# Taurine transporter (Slc6a6) knockout versus wild-type Lin-negative leukemia stem cells from mouse spleen [1-456 of 912]

Slc6a6 encodes TauT, the plasma-membrane transporter that moves taurine into cells. Myeloid leukemias were generated by retroviral oncogene transfer into haematopoietic cells from Slc6a6 knockout or wild-type mice and grown in recipient animals. Lin-negative leukemia cells were then isolated from the spleens and compared. The study asked whether taurine taken up from the bone marrow niche supports leukemia growth.

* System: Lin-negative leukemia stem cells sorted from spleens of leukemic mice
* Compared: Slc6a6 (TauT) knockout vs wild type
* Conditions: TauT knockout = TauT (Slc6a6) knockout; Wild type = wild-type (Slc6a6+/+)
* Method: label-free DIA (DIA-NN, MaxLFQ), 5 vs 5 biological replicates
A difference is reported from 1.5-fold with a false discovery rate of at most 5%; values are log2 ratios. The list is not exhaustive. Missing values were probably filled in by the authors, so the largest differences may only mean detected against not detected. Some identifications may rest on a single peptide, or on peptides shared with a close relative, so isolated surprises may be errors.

Of 8452 proteins tested, 406 were higher and 506 lower in “TauT knockout” than in “Wild type”.

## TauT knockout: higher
Gene,Name,Log2 ratio,Same direction in
Elane,Neutrophil elastase,+4.6,5/5
Prtn3,Myeloblastin,+4.3,5/5
Mpo,Myeloperoxidase,+4.1,5/5
Ctsh,Pro-cathepsin H,+4.0,5/5
Epx,Eosinophil peroxidase,+3.9,5/5
Ifi203,Interferon-activable protein 203,+3.7,5/5
Camk2d,Calcium/calmodulin-dependent protein kinase type II subunit delta,+3.6,5/5
Camp,Cathelicidin antimicrobial peptide,+3.5,5/5
Ifi204,Interferon-activable protein 204,+3.4,5/5
F13a1,Coagulation factor XIII A chain,+3.2,4/5
Aldh3b1,Aldehyde dehydrogenase family 3 member B1,+3.2,5/5
Ncam1,Neural cell adhesion molecule 1,+3.2,5/5
H2-Q7,"H-2 class I histocompatibility antigen, Q7 alpha chain",+3.1,5/5
Sort1,Sortilin,+3.1,5/5
Rtp4,Receptor-transporting protein 4,+3.0,5/5
Ctsg,Cathepsin G,+2.9,5/5
Gnaq,Guanine nucleotide-binding protein G(q) subunit alpha,+2.9,5/5
Hmga2,High mobility group protein HMGI-C,+2.8,5/5
Atp1b1,Sodium/potassium-transporting ATPase subunit beta-1,+2.8,5/5
Pyhin1,Pyrin and HIN domain-containing protein 1,+2.8,5/5
Pld4,5'-3' exonuclease PLD4,+2.7,5/5
Cybb,NADPH oxidase 2,+2.7,5/5
Mndal,Myeloid cell nuclear differentiation antigen-like protein,+2.7,5/5
Ctss,Cathepsin S,+2.7,5/5
Lyz2,Lysozyme C-2,+2.7,5/5
Igf2bp3,Insulin-like growth factor 2 mRNA-binding protein 3,+2.7,4/5
Plaat3,Phospholipase A and acyltransferase 3,+2.6,5/5
S100a9,Protein S100-A9,+2.6,5/5
Marcks,Myristoylated alanine-rich C-kinase substrate,+2.6,5/5
Chdh,"Choline dehydrogenase, mitochondrial",+2.6,5/5
Ly75,Lymphocyte antigen 75,+2.5,5/5
Nxpe4,NXPE family member 4,+2.5,5/5
Mpeg1,Macrophage-expressed gene 1 protein,+2.5,5/5
Ifi205a,Interferon-activable protein 205-A,+2.5,5/5
Mmp9,Matrix metalloproteinase-9,+2.5,5/5
Fbp1,"Fructose-1,6-bisphosphatase 1",+2.5,5/5
Hk3,Hexokinase-3,+2.4,5/5
Aldh1a1,Aldehyde dehydrogenase 1A1,+2.4,5/5
Nmral1,NmrA-like family domain-containing protein 1,+2.4,5/5
Phactr2,Phosphatase and actin regulator,+2.4,5/5
Ppic,Peptidyl-prolyl cis-trans isomerase C,+2.4,5/5
Ltf,Lactotransferrin,+2.4,5/5
Itga1,Integrin alpha-1,+2.3,5/5
Gapt,Protein GAPT,+2.3,5/5
Aif1,Allograft inflammatory factor 1,+2.3,5/5
Chil3,Chitinase-like protein 3,+2.3,5/5
Trp53i11,Tumor protein p53-inducible protein 11,+2.3,5/5
Cab39l,Calcium-binding protein 39-like,+2.2,5/5
Gja1,Gap junction alpha-1 protein,+2.2,5/5
Plbd1,Phospholipase B-like 1,+2.2,5/5
Gpc1,Glypican-1,+2.2,5/5
Gstm1,Glutathione S-transferase Mu 1,+2.2,5/5
Sirpa,Tyrosine-protein phosphatase non-receptor type substrate 1,+2.2,5/5
Mgl2,Macrophage galactose N-acetyl-galactosamine specific lectin 2 isoform i,+2.2,4/5
Ugt1a7,UDP-glucuronosyltransferase 1A7,+2.2,5/5
Tifa,TRAF-interacting protein with FHA domain-containing protein A,+2.2,5/5
Cd177,CD177 antigen,+2.2,5/5
Mgam,Maltase-glucoamylase,+2.2,5/5
Nefh,Neurofilament heavy polypeptide,+2.2,5/5
Irf7,Interferon regulatory factor 7,+2.1,5/5
Sqor,"Sulfide:quinone oxidoreductase, mitochondrial",+2.1,5/5
Ckb,Creatine kinase B-type,+2.1,5/5
Dock7,Dedicator of cytokinesis protein 7,+2.1,5/5
Sgpl1,Sphingosine-1-phosphate lyase 1,+2.1,5/5
Uchl1,Ubiquitin carboxyl-terminal hydrolase isozyme L1,+2.1,5/5
Pilra,Paired immunoglobulin-like type 2 receptor alpha,+2.1,5/5
Oasl2,2'-5'-oligoadenylate synthase-like protein 2,+2.0,5/5
Slc25a21,Mitochondrial 2-oxodicarboxylate carrier,+2.0,5/5
Raph1,Ras association (RalGDS/AF-6) and pleckstrin homology domains 1,+2.0,4/5
Oasl1,2'-5'-oligoadenylate synthase-like protein 1,+2.0,5/5
Grb10,Growth factor receptor-bound protein 10,+2.0,5/5
Ldhb,L-lactate dehydrogenase B chain,+2.0,5/5
Tgfbi,Transforming growth factor-beta-induced protein ig-h3,+2.0,5/5
Lcn2,Neutrophil gelatinase-associated lipocalin,+1.9,5/5
S100a8,Protein S100-A8,+1.9,5/5
Ngp,Neutrophilic granule protein,+1.9,5/5
Hebp1,Heme-binding protein 1,+1.9,5/5
Hck,Tyrosine-protein kinase HCK,+1.9,5/5
Serf1,Small EDRK-rich factor 1,+1.9,5/5
Actn1,Alpha-actinin-1,+1.9,5/5
Ear6,Ear6 protein,+1.8,4/5
Ighm,Immunoglobulin heavy constant mu,+1.8,5/5
Hspa12b,Heat shock 70 kDa protein 12B,+1.8,5/5
Iigp1,Interferon-inducible GTPase 1,+1.8,5/5
Sting1,Stimulator of interferon genes protein,+1.8,5/5
Ttc39c,Tetratricopeptide repeat protein 39C,+1.8,5/5
Agap1,"Arf-GAP with GTPase, ANK repeat and PH domain-containing protein 1",+1.8,5/5
Plin3,Perilipin-3,+1.8,5/5
Sntb2,Beta-2-syntrophin,+1.8,5/5
Kiaa0513,Uncharacterized protein KIAA0513,+1.8,5/5
Trim30a,Tripartite motif-containing protein 30A,+1.8,5/5
Fzd7,Frizzled-7,+1.8,5/5
Ptgr1,Prostaglandin reductase 1,+1.7,5/5
Evl,Ena/VASP-like protein,+1.7,5/5
Sowahc,Ankyrin repeat domain-containing protein SOWAHC,+1.7,5/5
Usp18,Ubl carboxyl-terminal hydrolase 18,+1.7,5/5
Sh2d4a,SH2 domain-containing protein 4A,+1.7,5/5
Gzma,Granzyme A,+1.7,5/5
Lsp1,Lymphocyte-specific protein 1,+1.7,5/5
Slc49a4,Solute carrier family 49 member 4,+1.7,5/5
Mgat4a,"Alpha-1,3-mannosyl-glycoprotein 4-beta-N-acetylglucosaminyltransferase A",+1.7,5/5
Ifi207,Interferon-activated gene 207,+1.7,5/5
Wls,Protein wntless homolog,+1.7,5/5
Adss1,Adenylosuccinate synthetase isozyme 1,+1.6,4/5
Ppm1h,Protein phosphatase 1H,+1.6,5/5
Arhgef6,Rho guanine nucleotide exchange factor 6,+1.6,5/5
Rassf2,Ras association domain-containing protein 2,+1.6,5/5
St3gal5,"Lactosylceramide alpha-2,3-sialyltransferase",+1.6,5/5
Acyp2,Acylphosphatase-2,+1.6,5/5
Myof,Myoferlin,+1.6,5/5
Soat1,Sterol O-acyltransferase 1,+1.6,4/5
Gab1,GRB2-associated-binding protein 1,+1.6,5/5
Galnt3,Polypeptide N-acetylgalactosaminyltransferase 3,+1.6,5/5
Klf3,Krueppel-like factor 3,+1.6,5/5
Unc93b1,Protein unc-93 homolog B1,+1.5,5/5
Gatm,"Glycine amidinotransferase, mitochondrial",+1.5,5/5
Lrp1,Prolow-density lipoprotein receptor-related protein 1,+1.5,5/5
Cd93,Complement component C1q receptor,+1.5,5/5
Lgmn,Legumain,+1.5,5/5
Slc40a1,Ferroportin,+1.5,5/5
Acsl6,Long-chain-fatty-acid--CoA ligase 6,+1.5,5/5
Ubtd1,Ubiquitin domain-containing protein 1,+1.5,5/5
Gbe1,"1,4-alpha-glucan-branching enzyme",+1.5,5/5
Cd82,CD82 antigen,+1.5,5/5
Gca,Grancalcin,+1.5,4/5
H2-Ab1,"H-2 class II histocompatibility antigen, A-D beta chain",+1.5,5/5
Mzb1,Marginal zone B- and B1-cell-specific protein,+1.5,5/5
Alpl,"Alkaline phosphatase, tissue-nonspecific isozyme",+1.4,5/5
Themis2,Protein THEMIS2,+1.4,5/5
Dsp,Desmoplakin,+1.4,5/5
Ly9,T-lymphocyte surface antigen Ly-9,+1.4,5/5
Nxn,Nucleoredoxin,+1.4,5/5
Igsf3,Immunoglobulin superfamily member 3,+1.4,5/5
Aqp1,Aquaporin-1,+1.4,5/5
Ermap,Erythroid membrane-associated protein,+1.4,5/5
Cd180,CD180 antigen,+1.4,5/5
Igtp,Immunity-related GTPase family M protein 3,+1.4,5/5
Lbp,Lipopolysaccharide-binding protein,+1.4,4/5
Stk26,Serine/threonine-protein kinase 26,+1.4,5/5
Slc38a5,Sodium-coupled neutral amino acid transporter 5,+1.4,5/5
Sec14l2,SEC14-like protein 2,+1.4,5/5
Plxnb2,Plexin-B2,+1.4,5/5
Dhcr24,Delta(24)-sterol reductase,+1.3,5/5
Smpdl3a,Cyclic GMP-AMP phosphodiesterase SMPDL3A,+1.3,5/5
Pklr,Pyruvate kinase PKLR,+1.3,5/5
Atp1b2,Sodium/potassium-transporting ATPase subunit beta-2,+1.3,5/5
Tgtp2/Tgtp1,T-cell-specific guanine nucleotide triphosphate-binding protein 2,+1.3,5/5
Mrc1,Macrophage mannose receptor 1,+1.3,5/5
Stard10,START domain-containing protein 10,+1.3,5/5
Tmem38b,Trimeric intracellular cation channel type B,+1.3,4/5
Dapk2,Death-associated protein kinase 2,+1.3,5/5
Cavin1,Caveolae-associated protein 1,+1.3,5/5
Tpd52,Tumor protein D52,+1.3,5/5
Diaph3,Protein diaphanous homolog 3,+1.3,5/5
Tut4,Terminal uridylyltransferase 4,+1.3,5/5
Igf2r,Cation-independent mannose-6-phosphate receptor,+1.3,5/5
C1qtnf12,Adipolin,+1.2,5/5
Snx18,Sorting nexin-18,+1.2,5/5
Hoxa10,Homeobox protein Hox-A10,+1.2,5/5
Dhx58,ATP-dependent RNA helicase DHX58,+1.2,5/5
Epor,Erythropoietin receptor,+1.2,5/5
Lpcat1,Lysophosphatidylcholine acyltransferase 1,+1.2,5/5
Gbp3,Guanylate-binding protein 3,+1.2,5/5
Stard5,StAR-related lipid transfer protein 5,+1.2,5/5
Rassf4,Ras association domain-containing protein 4,+1.2,5/5
Flot2,Flotillin-2,+1.2,5/5
Itgad,Integrin alpha-D,+1.2,5/5
Flot1,Flotillin-1,+1.2,5/5
Farp2,"FERM, ARHGEF and pleckstrin domain-containing protein 2",+1.2,5/5
Mmp8,Neutrophil collagenase,+1.2,5/5
Slc26a1,Sulfate anion transporter 1,+1.2,5/5
Tmbim6,Bax inhibitor 1,+1.2,5/5
Dgat1,Diacylglycerol O-acyltransferase 1,+1.2,5/5
Hspa2,Heat shock-related 70 kDa protein 2,+1.1,5/5
Abhd2,Monoacylglycerol lipase ABHD2,+1.1,5/5
Tgfbr3,Transforming growth factor beta receptor type 3,+1.1,5/5
Prr11,Proline-rich protein 11,+1.1,5/5
Kctd12,BTB/POZ domain-containing protein KCTD12,+1.1,5/5
Ikbke,Inhibitor of nuclear factor kappa-B kinase subunit epsilon,+1.1,5/5
Ctsl,Procathepsin L,+1.1,5/5
Smad3,Mothers against decapentaplegic homolog 3,+1.1,5/5
Wdfy2,WD repeat and FYVE domain-containing protein 2,+1.1,5/5
Cd74,H-2 class II histocompatibility antigen gamma chain,+1.1,5/5
Phlpp2,PH domain leucine-rich repeat-containing protein phosphatase 2,+1.1,5/5
Il16,Pro-interleukin-16,+1.1,5/5
Chd3,DNA helicase,+1.1,5/5
Gstm2,Glutathione S-transferase Mu 2,+1.1,5/5
Enpp1,Ectonucleotide pyrophosphatase/phosphodiesterase family member 1,+1.1,5/5
Stxbp1,Syntaxin-binding protein 1,+1.1,5/5
Ssx2ip,Afadin- and alpha-actinin-binding protein,+1.1,5/5
Hip1,Huntingtin-interacting protein 1,+1.1,5/5
Slc35f2,Solute carrier family 35 member F2,+1.1,5/5
Gstm4,Glutathione S-transferase Mu 4,+1.1,5/5
Ethe1,"Persulfide dioxygenase ETHE1, mitochondrial",+1.1,5/5
Parvb,Beta-parvin,+1.1,5/5
Myh10,Myosin-10,+1.1,5/5
Samd9l,Sterile alpha motif domain-containing protein 9-like,+1.1,5/5
Mov10,Putative helicase MOV-10,+1.1,5/5
Siglec1,Sialoadhesin,+1.1,5/5
Adissp,Adipose-secreted signaling protein,+1.0,5/5
Aldh1a7,"Aldehyde dehydrogenase, cytosolic 1",+1.0,5/5
Daam1,Disheveled-associated activator of morphogenesis 1,+1.0,5/5
Isg15,Ubiquitin-like protein ISG15,+1.0,5/5
Cyria,CYFIP-related Rac1 interactor A,+1.0,5/5
Galnt10,Polypeptide N-acetylgalactosaminyltransferase 10,+1.0,5/5
Parp12,Protein mono-ADP-ribosyltransferase PARP12,+1.0,5/5
Oas2,2'-5'-oligoadenylate synthase 2,+1.0,5/5
Zcchc3,Zinc finger CCHC domain-containing protein 3,+1.0,5/5
Stom,Stomatin,+1.0,5/5
Ctse,Cathepsin E,+1.0,5/5
Slc38a2,Sodium-coupled neutral amino acid symporter 2,+1.0,5/5
Eng,Endoglin,+1.0,5/5
Clec11a,C-type lectin domain family 11 member A,+1.0,5/5
Nags,"N-acetylglutamate synthase, mitochondrial",+1.0,5/5
Pak1,Serine/threonine-protein kinase PAK 1,+1.0,5/5
Slc12a7,Solute carrier family 12 member 7,+1.0,5/5
Atp7b,Copper-transporting ATPase 2,+1.0,5/5
Vim,Vimentin,+1.0,5/5
Xylt1,Xylosyltransferase 1,+1.0,5/5
Trafd1,TRAF-type zinc finger domain-containing protein 1,+1.0,5/5
Lima1,LIM domain and actin-binding protein 1,+0.9,5/5
Rab3il1,Guanine nucleotide exchange factor for Rab-3A,+0.9,5/5
Rsrp1,Arginine/serine-rich protein 1,+0.9,5/5
Ubash3a,Ubiquitin-associated and SH3 domain-containing protein A,+0.9,5/5
Idh1,Isocitrate dehydrogenase [NADP] cytoplasmic,+0.9,5/5
Ifit1,Antiviral innate immune response effector IFIT1,+0.9,5/5
Apoe,Apolipoprotein E,+0.9,5/5
Usp33,Ubiquitin carboxyl-terminal hydrolase 33,+0.9,5/5

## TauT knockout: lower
Gene,Protein,Log2 ratio,Same direction in
Hoxb8,Homeobox protein Hox-B8,-3.9,5/5
Slc6a6,Sodium- and chloride-dependent taurine transporter,-3.7,5/5
Irag1,"Inositol 1,4,5-triphosphate receptor associated 1",-3.7,5/5
Pdcd1,Programmed cell death protein 1,-3.7,5/5
Dync2li1,Cytoplasmic dynein 2 light intermediate chain 1,-3.6,4/5
Frmd5,FERM domain-containing protein 5,-3.6,5/5
Serpina3f,Serine protease inhibitor A3F,-3.4,5/5
Aldh1a2,Retinal dehydrogenase 2,-3.3,5/5
Trim9,E3 ubiquitin-protein ligase TRIM9,-3.3,5/5
Pgm2l1,"Glucose 1,6-bisphosphate synthase",-3.2,5/5
Ephx2,Bifunctional epoxide hydrolase 2,-3.0,5/5
Sla2,Src-like-adapter 2,-2.9,5/5
Itgb3,Integrin beta-3,-2.9,5/5
Plek,Pleckstrin,-2.9,5/5
Tph1,Tryptophan 5-hydroxylase 1,-2.7,5/5
Il2ra,Interleukin-2 receptor subunit alpha,-2.7,5/5
P2ry14,P2Y purinoceptor 14,-2.6,5/5
Hoxc5,Homeobox protein Hox-C5,-2.6,5/5
Csta3,Cystatin A family member 3,-2.5,5/5
Lat2,Linker for activation of T-cells family member 2,-2.5,5/5
Stk32c,Serine/threonine-protein kinase 32C,-2.5,5/5
Klhl4,Kelch-like 4,-2.4,5/5
Itga2b,Integrin alpha-IIb,-2.4,5/5
Alox5,Polyunsaturated fatty acid 5-lipoxygenase,-2.4,5/5
Gcsam,Germinal center-associated signaling and motility protein,-2.4,5/5
Nrgn,Neurogranin,-2.4,5/5
Siglec5,Sialic acid-binding Ig-like lectin 5,-2.3,5/5
Ankh,Mineralization regulator ANKH,-2.3,5/5
Hide1,Protein HIDE1,-2.3,5/5
Clca3a1,Calcium-activated chloride channel regulator 3A-1,-2.3,5/5
Dusp3,Dual specificity protein phosphatase 3,-2.3,5/5
Bmpr2,Bone morphogenetic protein receptor type-2,-2.3,5/5
Pls1,Plastin-1,-2.2,5/5
Gstt1,Glutathione S-transferase theta-1,-2.2,5/5
Enah,Protein enabled homolog,-2.2,5/5
Tbxas1,Thromboxane-A synthase,-2.1,5/5
Spry1,Protein sprouty homolog 1,-2.1,5/5
Khdrbs3,"KH domain-containing, RNA-binding, signal transduction-associated protein 3",-2.1,5/5
Apoa1,Apolipoprotein A-I,-2.1,5/5
Serpina3n,Serine protease inhibitor A3N,-2.1,5/5
Pde3b,"cGMP-inhibited 3',5'-cyclic phosphodiesterase 3B",-2.1,5/5
Cplx2,Complexin-2,-2.1,5/5
P3h2,Prolyl 3-hydroxylase 2,-2.1,5/5
Actr3b,Actin-related protein 3B,-2.0,5/5
Cyp2b10,Cytochrome P450 2B10,-2.0,5/5
Hoxc6,Homeobox protein Hox-C6,-2.0,5/5
Ikzf2,Zinc finger protein Helios,-2.0,5/5
Hoxa9,Homeobox protein Hox-A9,-2.0,5/5
Gp1bb,Platelet glycoprotein Ib beta chain,-1.9,5/5
B630019K06Rik,RIKEN cDNA B630019K06 gene,-1.9,5/5
Tjp1,Tight junction protein 1,-1.9,5/5
Nipal3,NIPA-like protein 3,-1.8,5/5
Prkcq,Protein kinase C theta type,-1.8,5/5
Stxbp6,Syntaxin-binding protein 6,-1.8,5/5
Tnip3,TNFAIP3-interacting protein 3,-1.8,5/5
Crtc1,CREB-regulated transcription coactivator 1,-1.8,5/5
Csrp3,Cysteine and glycine-rich protein 3,-1.8,5/5
Radx,RPA-related protein RADX,-1.8,5/5
Serpine1,Plasminogen activator inhibitor 1,-1.8,5/5
Prf1,Perforin-1,-1.8,5/5
Pc,"Pyruvate carboxylase, mitochondrial",-1.8,5/5
Msrb3,"Methionine-R-sulfoxide reductase B3, mitochondrial",-1.7,5/5
Prkg1,cGMP-dependent protein kinase 1,-1.7,5/5
Dzip1,Cilium assembly protein DZIP1,-1.7,5/5
Tox,Thymocyte selection-associated high mobility group box protein TOX,-1.7,5/5
Cryzl2,Quinone oxidoreductase-like protein 2,-1.7,5/5
Esrp2,Epithelial splicing regulatory protein 2,-1.7,5/5
Prune2,Protein prune homolog 2,-1.7,5/5
Runx2,Runt-related transcription factor 2,-1.7,5/5
Tmem176b,Transmembrane protein 176B,-1.7,5/5
Dnaja4,DnaJ homolog subfamily A member 4,-1.6,5/5
Homer1,Homer protein homolog 1,-1.6,5/5
Znrf2,E3 ubiquitin-protein ligase ZNRF2,-1.6,5/5
Sla,Src-like-adapter,-1.6,5/5
Adgrg2,Adhesion G-protein coupled receptor G2,-1.6,4/5
Id1,DNA-binding protein inhibitor ID-1,-1.6,5/5
Arhgap6,Rho GTPase-activating protein 6,-1.6,5/5
Susd5,Sushi domain-containing 5,-1.6,5/5
Phf21a,PHD finger protein 21A,-1.6,5/5
Lgals7,Galectin-7,-1.6,5/5
Cp,Ceruloplasmin,-1.6,5/5
Fnbp1l,Formin-binding protein 1-like,-1.5,5/5
Elf4,ETS-related transcription factor Elf-4,-1.5,5/5
Ehd3,EH domain-containing protein 3,-1.5,5/5
Bcl2,Apoptosis regulator Bcl-2,-1.5,5/5
Cd69,Early activation antigen CD69,-1.5,5/5
Gimap5,GTPase IMAP family member 5,-1.5,5/5
Rbpms2,RNA-binding protein with multiple splicing 2,-1.5,5/5
Gmpr,GMP reductase 1,-1.5,5/5
Gstt2,Glutathione S-transferase theta-2,-1.5,5/5
Lpxn,Leupaxin,-1.5,5/5
Spry4,Protein sprouty homolog 4,-1.5,5/5
Nlrp6,"NACHT, LRR and PYD domains-containing protein 6",-1.5,5/5
Pf4,Platelet factor 4,-1.5,5/5
Fbxo30,F-box only protein 30,-1.4,5/5
Dap,Death-associated protein 1,-1.4,5/5
St14,Suppressor of tumorigenicity 14 protein homolog,-1.4,5/5
Hoxc4,Homeobox protein Hox-C4,-1.4,5/5
Ndrg1,Protein NDRG1,-1.4,5/5
Magee2,MAGE family member E2,-1.4,5/5
Rrad,GTP-binding protein RAD,-1.4,5/5
Tmod1,Tropomodulin-1,-1.4,5/5
Orai2,Protein orai-2,-1.4,5/5
Emd,Emerin,-1.4,5/5
Padi2,Protein-arginine deiminase type-2,-1.4,5/5
Gphn,Gephyrin,-1.4,5/5
Slc28a2,Sodium/nucleoside cotransporter 2,-1.4,5/5
Socs2,Suppressor of cytokine signaling 2,-1.4,5/5
St3gal2,"CMP-N-acetylneuraminate-beta-galactosamide-alpha-2,3-sialyltransferase 2",-1.4,5/5
Fam168a,Protein FAM168A,-1.4,5/5
Ppm1e,Protein phosphatase 1E,-1.4,5/5
Rbpms,RNA-binding protein with multiple splicing,-1.4,5/5
Cstf2,Cleavage stimulation factor subunit 2,-1.4,5/5
Casp1,Caspase-1,-1.4,5/5
Pde5a,"cGMP-specific 3',5'-cyclic phosphodiesterase",-1.3,5/5
Per1,Period circadian protein homolog 1,-1.3,5/5
Kctd14,Potassium channel tetramerisation domain-containing 14,-1.3,5/5
Ebi3,Interleukin-27 subunit beta,-1.3,5/5
Hexim2,Protein HEXIM2,-1.3,5/5
Haao,"3-hydroxyanthranilate 3,4-dioxygenase",-1.3,5/5
Mtcl2,Microtubule cross-linking factor 2,-1.3,5/5
Rnase6,Ribonuclease K6,-1.3,5/5
Pura,Transcriptional activator protein Pur-alpha,-1.3,5/5
Trim58,E3 ubiquitin-protein ligase TRIM58,-1.3,5/5
Shank3,SH3 and multiple ankyrin repeat domains protein 3,-1.3,5/5
Yif1b,Protein YIF1B,-1.3,5/5
Casp4,Caspase-4,-1.2,5/5
Ensa,Alpha-endosulfine,-1.2,5/5
Gab2,GRB2-associated-binding protein 2,-1.2,5/5
Nfkb1,Nuclear factor NF-kappa-B p105 subunit,-1.2,5/5
Iap,IgE-binding protein,-1.2,5/5
Dennd4a,DENN/MADD domain-containing 4A,-1.2,5/5
Dgkd,Diacylglycerol kinase delta,-1.2,5/5
Asah2,Neutral ceramidase,-1.2,5/5
Irs2,Insulin receptor substrate 2,-1.2,5/5
Poll,DNA polymerase lambda,-1.2,5/5
Ccr1,C-C chemokine receptor type 1,-1.2,5/5
Tef,Thyrotroph embryonic factor,-1.2,5/5
Mef2a,Myocyte-specific enhancer factor 2A,-1.2,5/5
Rfx3,Transcription factor RFX3,-1.2,5/5
Anpep,Aminopeptidase N,-1.2,5/5
Prkca,Protein kinase C alpha type,-1.2,5/5
Cttn,Src substrate cortactin,-1.2,5/5
H2-Ob,"Histocompatibility 2, O region beta locus",-1.2,5/5
Arhgap5,Rho GTPase-activating protein 5,-1.2,5/5
Gata2,Endothelial transcription factor GATA-2,-1.2,5/5
Cirbp,Cold-inducible RNA-binding protein,-1.2,5/5
Peak1,Inactive tyrosine-protein kinase PEAK1,-1.2,5/5
Arpp19,cAMP-regulated phosphoprotein 19,-1.2,4/5
Stk17b,Serine/threonine-protein kinase 17B,-1.2,5/5
Wdr25,WD repeat-containing protein 25,-1.2,5/5
Nr3c1,Glucocorticoid receptor,-1.2,5/5
Znf608,Zinc finger protein 608,-1.2,5/5
Rcsd1,CapZ-interacting protein,-1.2,5/5
Mctp1,Multiple C2 and transmembrane domain-containing protein 1,-1.1,5/5
C7,Complement component C7,-1.1,5/5
Plekha5,"Pleckstrin homology domain-containing, family A member 5",-1.1,5/5
Dach1,Dachshund homolog 1,-1.1,5/5
Mob3c,MOB kinase activator 3C,-1.1,5/5
Cd36,Platelet glycoprotein 4,-1.1,5/5
B9d1,B9 domain-containing protein 1,-1.1,5/5
Tbc1d10c,Carabin,-1.1,5/5
Nab1,NGFI-A-binding protein 1,-1.1,5/5
Trim47,E3 ubiquitin-protein ligase TRIM47,-1.1,5/5
Flywch2,FLYWCH family member 2,-1.1,5/5
Fgg,Fibrinogen gamma chain,-1.1,5/5
Q6PIU9,Uncharacterized protein FLJ45252 homolog,-1.1,5/5
Lat,Linker for activation of T-cells family member 1,-1.1,5/5
Ccdc66,Coiled-coil domain-containing protein 66,-1.1,5/5
Map3k6,Mitogen-activated protein kinase kinase kinase 6,-1.1,5/5
Lcp2,Lymphocyte cytosolic protein 2,-1.1,5/5
Gtdc1,tRNA-queuosine alpha-mannosyltransferase,-1.1,5/5
Rab38,Ras-related protein Rab-38,-1.1,5/5
Cracd,Capping protein-inhibiting regulator of actin dynamics,-1.1,5/5
Mllt3,Protein AF-9,-1.1,5/5
Ptpn3,Tyrosine-protein phosphatase non-receptor type 3,-1.1,5/5
Mindy1,Ubiquitin carboxyl-terminal hydrolase MINDY-1,-1.1,5/5
Mettl27,Methyltransferase-like 27,-1.1,5/5
Nup62,Nuclear pore glycoprotein p62,-1.1,5/5
Havcr2,Hepatitis A virus cellular receptor 2 homolog,-1.1,5/5
Idi1,Isopentenyl-diphosphate Delta-isomerase 1,-1.1,5/5
Dglucy,"D-glutamate cyclase, mitochondrial",-1.1,5/5
Crtc3,CREB-regulated transcription coactivator 3,-1.1,5/5
Fnip1,Folliculin-interacting protein 1,-1.1,5/5
Rnf128,E3 ubiquitin-protein ligase RNF128,-1.1,5/5
Ptprcap,Protein tyrosine phosphatase receptor type C-associated protein,-1.0,5/5
Tcf12,Transcription factor 12,-1.0,5/5
Col18a1,Collagen alpha-1(XVIII) chain,-1.0,5/5
Elf1,ETS-related transcription factor Elf-1,-1.0,5/5
Akap13,A-kinase anchor protein 13,-1.0,5/5
Jaml,Junctional adhesion molecule-like,-1.0,5/5
Fabp5,Fatty acid-binding protein 5,-1.0,5/5
Tmem40,Transmembrane protein 40,-1.0,5/5
Jcad,Junctional cadherin 5-associated protein,-1.0,5/5
Klk8,Kallikrein-8,-1.0,5/5
Cdkn2a,Tumor suppressor ARF,-1.0,5/5
Runx1,Runt-related transcription factor 1,-1.0,5/5
Zmat3,Zinc finger matrin-type protein 3,-1.0,5/5
F2r,Proteinase-activated receptor 1,-1.0,5/5
Ppt1,Palmitoyl-protein thioesterase 1,-1.0,5/5
Wdr44,WD repeat-containing protein 44,-1.0,5/5
Ftsj1,tRNA (cytidine(32)/guanosine(34)-2'-O)-methyltransferase,-1.0,4/5
Rasa1,RAS p21 protein activator 1,-1.0,5/5
Rec8,Meiotic recombination protein REC8 homolog,-1.0,5/5
Abcb1a,ATP-dependent translocase ABCB1,-1.0,5/5
Zfp983,Zinc finger protein 983,-1.0,5/5
Tab2,TGF-beta-activated kinase 1 and MAP3K7-binding protein 2,-1.0,5/5
Q9CWU4,UPF0690 protein C1orf52 homolog,-1.0,5/5
Slc18a2,Synaptic vesicular amine transporter,-1.0,5/5
Clec4e,C-type lectin domain family 4 member E,-1.0,5/5
Ubap1,Ubiquitin-associated protein 1,-1.0,5/5
Pomgnt2,"Protein O-linked-mannose beta-1,4-N-acetylglucosaminyltransferase 2",-1.0,5/5
Cd84,SLAM family member 5,-1.0,5/5
Crlf2,Cytokine receptor-like factor 2,-1.0,5/5
Zfp36l2,mRNA decay activator protein ZFP36L2,-1.0,5/5
Fam120c,Constitutive coactivator of PPAR-gamma-like protein 2,-1.0,5/5
Ccl9,C-C motif chemokine 9,-1.0,5/5
Prss50,Probable threonine protease PRSS50,-1.0,5/5
Crtc2,CREB-regulated transcription coactivator 2,-1.0,5/5
Gsn,Gelsolin,-1.0,5/5
Khk,Ketohexokinase,-1.0,5/5
Dapp1,Dual adapter for phosphotyrosine and 3-phosphotyrosine and 3-phosphoinositide,-1.0,5/5
Ltv1,Protein LTV1 homolog,-1.0,4/5
Uvssa,UV-stimulated scaffold protein A,-1.0,5/5
Cuedc2,CUE domain-containing protein 2,-0.9,5/5
Eif4h,Eukaryotic translation initiation factor 4H,-0.9,4/5
Fgb,Fibrinogen beta chain,-0.9,5/5
Mef2c,Myocyte-specific enhancer factor 2C,-0.9,5/5

Neutrophil granule proteins (Elane, Prtn3, Mpo, Ctsg, Camp, Lyz2, S100a9) and interferon-inducible HIN-200 proteins (Ifi203, Ifi204, Mndal, Pyhin1) are higher in knockout cells. Hoxb8, Hoxc5 and the platelet and megakaryocyte proteins Itga2b, Itgb3 and Plek are lower. Together these point to a shift in the make-up of the Lin-negative population toward more mature myeloid cells, and the knockout and wild-type leukemias were generated separately, so part of the difference may reflect cell composition and not direct effects of taurine loss.